## Bacillus subtilis Septation ring formation regulator EzrA (ezrA)

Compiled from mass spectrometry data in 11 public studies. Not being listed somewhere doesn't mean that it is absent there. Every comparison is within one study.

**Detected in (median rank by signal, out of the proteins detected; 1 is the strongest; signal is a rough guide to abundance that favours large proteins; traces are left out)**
* pellicle biofilm [no. 570 of 2500 (1 study)]
* cultured cells [no. 520 of 1700 (8 studies, middle half 370 to 620)]
* spores [no. 790 of 1500 (2 studies, 680 to 900)]